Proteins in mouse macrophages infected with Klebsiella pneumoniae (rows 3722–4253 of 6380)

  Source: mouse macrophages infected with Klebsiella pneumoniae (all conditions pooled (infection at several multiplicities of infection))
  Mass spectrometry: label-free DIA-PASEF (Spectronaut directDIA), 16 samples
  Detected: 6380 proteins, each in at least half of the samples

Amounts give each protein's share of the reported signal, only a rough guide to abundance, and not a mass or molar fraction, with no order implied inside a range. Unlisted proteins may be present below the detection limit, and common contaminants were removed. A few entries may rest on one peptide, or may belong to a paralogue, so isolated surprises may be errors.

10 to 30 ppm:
  A630001G21Rik
  Aak1
  Aar2
  Aars2
  Abcb7
  Abcc1
  Abcd3
  Abhd11
  Abitram
  Acad11
  Acot8
  Acp2
  Acss2
  Adat2
  Adss1
  Aebp2
  Afg2b
  Ago1
  Agpat1
  Ahsa2
  Akirin2
  Aldh1b1
  Amacr
  Anapc2
  Ankrd44
  Ano6
  Apex2
  Arfgap1
  Arg2
  Arglu1
  Arhgap15
  Arl15
  Arpin
  Ascc1
  Aspscr1
  Atg13
  Atg2b
  Atm
  Atp7a
  Bax
  Bcas3
  Bicra
  Bin2
  Blm
  Brcc3
  Brd1
  Brdt
  Brpf1
  Bsdc1
  Bub1b
  Camsap2
  Cbx5
  Ccdc137
  Ccdc51
  Ccdc71l
  Ccdc9
  Ccdc97
  Ccl9
  Ccna2
  Ccnk
  Cd109
  Cd200r5/Cd200r1
  Cd37
  Cdc23
  Cdc42bpb
  Cdca7
  Cdkal1
  Cep192
  Cers5
  Cgas
  Champ1
  Chid1
  Chkb
  Chlsn
  Chmp2a
  Chtf18
  Churc1
  Cln5
  Clybl
  Cnnm3
  Cnot11
  Cnot2
  Cnot3
  Cnot4
  Cog3
  Coq5
  Coq8b
  Cox17
  Cox20
  Csnk1e
  Ctdsp1
  Ctu1
  Cxxc1
  Cyp11b2
  Cyp27a1
  D1Pas1
  Dck
  Dcp1b
  Dctn6
  Ddx56
  Def6
  Dhrs9
  Dlg1
  Dmac2
  Dmap1
  Dmxl1
  Dnajb12
  Dok1
  Dph1
  Dpy19l1
  Dse
  Dtnbp1
  Dusp12
  Dusp4
  Eef2kmt
  Eepd1
  Efcab6
  Efr3a
  Ehbp1l1
  Ehmt1
  Eif1
  Eif4ebp1
  Elmo2
  Elp5
  Emc8
  Entpd6
  Eps8
  Ercc3
  Erlin1
  Fahd2a
  Fam107b
  Fam120c
  Fanci
  Fars2
  Fbxl15
  Fbxo3
  Fcho2
  Fes
  Fig4
  Fkbp15
  Flvcr1
  Fndc3a
  Foxred1
  Fryl
  Fuca2
  Fxyd5
  Galns
  Gamt
  Gbf1
  Gdi1
  Gemin8
  Glmp
  Glrx5
  Glt8d1
  gltA from Klebsiella pneumoniae
  Gng12
  Gnptg
  Golga4
  Gorasp2
  Gpalpp1
  Gpr137b
  Gskip
  Gstm5
  Gtpbp3
  Hao2
  Haus1
  Hax1
  Hbs1l
  Hdac4
  Heatr6
  Hebp1
  Hectd3
  Hibadh
  Hook3
  Hras
  Hsd17b7
  Hspa13
  Ifi202
  Ifi44l
  Ifrd1
  Ift25
  Ikbkg
  Il10rb
  Il1rn
  Il2rg
  Ino80c
  Ints12
  Ints4
  Irf2bp1
  Irf2bpl
  Irf3
  Irf5
  Isca1
  Isg20l2
  Isy1
  Jade2
  Josd2
  Kat7
  Kif23
  Klf13
  Klhl9
  Kntc1
  Kpna3
  Lactb
  Lancl2
  Lat2
  Lcmt2
  Lemd2
  Leng8
  Lgalsl
  Lima1
  Limd1
  Lipe
  Lipt1
  Llgl1
  Lmf2
  Lrch1
  Lypla2
  Macrod1
  Madd
  Maff
  Mafg
  Magoh
  Magt1
  Man2a2
  Man2c1
  Mapk9
  Mapre2
  Mapre3
  Maz
  Mbd2
  Mbp
  Mcfd2
  Mcl1
  Mcm3ap
  Mcrip2
  Me1
  Med15
  Med21
  Med27
  Mettl3
  Mfap3
  Mfge8
  Mknk1
  Mllt1
  Mnat1
  Mob2
  Mphosph10
  Mrfap1
  Mrpl10
  Mrpl3
  Mrpl32
  Mrpl33
  Mrpl34
  Mrpl35
  Mrpl42
  Mrpl45
  Mrps18a
  Mtarc2
  Mtmr2
  Nadk2
  Naf1
  Nanp
  Nars2
  Nat9
  Ncln
  Ncor1
  Ndufa5
  Ndufa6
  Ndufaf2
  Ndufaf5
  Ndufaf7
  Nedd1
  Nfatc2
  Nfatc2ip
  Nfkb2
  Nhsl3
  Nit1
  Nkiras2
  Nlrp3
  Nme3
  Nme7
  Nmnat3
  Noa1
  Nol8
  Npr2
  Nr2c2ap
  Nr3c1
  Nrbf2
  Nsd2
  Nsd3
  Nsmce2
  Nsmce3
  Nt5dc3
  Nudt16l1
  Ogfod1
  Orc1
  Orc3
  Osbpl9
  Otud4
  Oxnad1
  Oxr1
  Pacs2
  Pafah2
  Pald1
  Parg
  Patl1
  Paxbp1
  Pcid2
  Pdcd4
  Pdlim7
  Pdpk1
  Pfdn4
  Pfkfb4
  Pgm2l1
  Phf3
  Phip
  Phyh
  Pigb
  Pigt
  Pimreg
  Plau
  Plscr3
  Pofut2
  Pogz
  Pole
  Polr3d
  Polr3g
  Pom121
  Pop4
  Ppa2
  Ppm1b
  Ppp2r2d
  Ppp2r5c
  Pptc7
  Prelid1
  Prex1
  Prkrip1
  Prpf18
  Prrc2b
  Psmd10
  Psmf1
  Psrc1
  Pten
  Ptgr3
  Ptpn12
  Ptpn4
  Ptpre
  Ptrh2
  Ptrhd1
  Pus7l
  Pwwp3b
  Pxk
  Q3U6N9 (UPF0488 protein C8orf33 homolog)
  Rab31
  Rab35
  Rabepk
  Rabggtb
  Ralb
  Rap2b
  Rbbp9
  Rbfa
  Rbl1
  Rbm3
  Rbm33
  Rbms2
  Rdh13
  Rela
  Retreg1
  Rex1bd
  Rgs10
  Rigi
  Ring1
  Riox1
  Rlig1
  Rmdn1
  Rmnd5a
  Rnf123
  Rnf220
  Rpl29
  Rpl39
  rplU from Klebsiella pneumoniae
  Rps6ka4
  Rps6kc1
  rpsD from Klebsiella pneumoniae
  rpsR from Klebsiella pneumoniae
  Rsl24d1
  Rtn3
  Rtn4ip1
  Rufy2
  Rufy3
  Runx1
  Rybp
  Sap130
  Sap30
  Sbf1
  Scaf4
  Scaf8
  Scamp2
  Scfd2
  Sec22b
  Sepsecs
  Serhl
  Serpinb8
  Serpinf1
  Sestd1
  Setd6
  Sh3bgrl2
  Shcbp1
  Sigmar1
  Slain2
  Slc15a4
  Slc25a51
  Slc29a1
  Slc30a1
  Slc7a6os
  Slmap
  Smad1
  Smarcad1
  Smcr8
  Smg6
  Smg8
  Smyd3
  Snf8
  Sp100
  Speg
  Spen
  Spi1
  Sptlc1
  Sqstm1
  St8sia4
  Stam
  Stim1
  Stk10
  Stn1
  Sts
  Stx16
  Stx6
  Sumf1
  Supt7l
  Svil
  Syf2
  Tada1
  Taf5l
  Tal1
  Taok2
  Tatdn1
  Tbc1d13
  Tbc1d17
  Tbc1d9b
  Tbcel
  Tbck
  Tdg
  Tdrkh
  Tefm
  Telo2
  Tent4b
  Them6
  Themis2
  Tifa
  Tjp2
  Tlk1
  Tm9sf1
  Tmem165
  Tmem258
  Tmf1
  Togaram1
  Top3b
  Tor3a
  Trabd
  Trappc12
  Trappc13
  Trappc4
  Trim11
  Trim14
  Trim47
  Trrap
  Tsc2
  Tsen2
  Ttc7a
  Ttl
  Ttpal
  Tvp23b
  Tyw1
  Ube2e3/Ube2e2
  Ube2h
  Ube2r2
  Ube2s
  Ublcp1
  Ubp1
  Ubxn6
  Ugdh
  Ugt1a6b
  Uhrf2
  Uprt
  Uqcc2
  Uqcr11
  Usp1
  Usp16
  Utp14b
  Utp3
  Uxt
  Vav3
  Vcpkmt
  Vipas39
  Vps13a
  Vps33b
  Vps50
  Vps53
  Vrk3
  Wars2
  Wdr73
  Wsb1
  Wwp2
  Xrcc4
  Ydjc
  Ylpm1
  Yy1
  Zc3h14
  Zc3h18
  Zc3h7a
  Zcchc4
  Zfp106
  Zgpat
  Znf280c
  Znf326
  Znfx1
  Zng1
  Znhit3
  Znhit6
  Zscan26
  Zyx